PC O-35:2

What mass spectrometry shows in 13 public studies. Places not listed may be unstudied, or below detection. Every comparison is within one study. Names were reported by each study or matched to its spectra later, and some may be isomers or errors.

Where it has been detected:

skeletal muscle (Danio rerio); 1 study
head (Drosophila melanogaster); 1 study
22Rv1 cells (Homo sapiens); 1 study
superior frontal grey matter (Homo sapiens); 1 study
superior frontal white matter (Homo sapiens); 1 study
superior parietal grey matter (Homo sapiens); 1 study
superior parietal white matter (Homo sapiens); 1 study
blood plasma (Homo sapiens); 1 study
HCT116 spheroids (Homo sapiens); 1 study
HT-29 spheroids (Homo sapiens); 1 study
MIA PaCa-2 cells (Homo sapiens); 1 study
blood plasma (Mus musculus); 1 study
lung (Mus musculus); 1 study
CD8+ T cells (Mus musculus); 1 study

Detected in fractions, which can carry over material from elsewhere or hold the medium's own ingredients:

skeletal muscle, mitochondria (Homo sapiens); 1 study
kidney cortex, mitochondria (Rattus norvegicus); 1 study

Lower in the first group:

lauric acid-rich diet vs normal chow, both with vehicle — plasma of female mice with experimental autoimmune encephalomyelitis — 3.7× (n=9)
whole-body Gclc knockout vs wild type, both tamoxifen-treated — serum of adult mice — 2.1× (n=4)
phosphoethanolamine (1 day) vs control medium — activated OT-I CD8+ T cells from mice expanded in culture — 2.3× (n=5)
phosphoethanolamine (3 days) vs control medium — activated OT-I CD8+ T cells from mice expanded in culture — 4.3× (n=5)
phosphoethanolamine (5 days) vs control medium — activated OT-I CD8+ T cells from mice expanded in culture — 4.4× (n=5)